# Sus scrofa LOC100736733, Uncharacterized protein

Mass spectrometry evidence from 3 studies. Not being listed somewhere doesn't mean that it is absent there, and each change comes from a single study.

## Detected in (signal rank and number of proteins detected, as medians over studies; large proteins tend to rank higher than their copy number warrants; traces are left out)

- feces (microbial community with Sus scrofa domesticus)	#33 of 160 (1 study)
- vocal fold	#830 of 1600 (1 study)
- small intestine submucosa	#790 of 1300 (1 study)
- jejunum (Sus scrofa domesticus with Porcine epidemic diarrhea virus)	#840 of 1300 (1 study)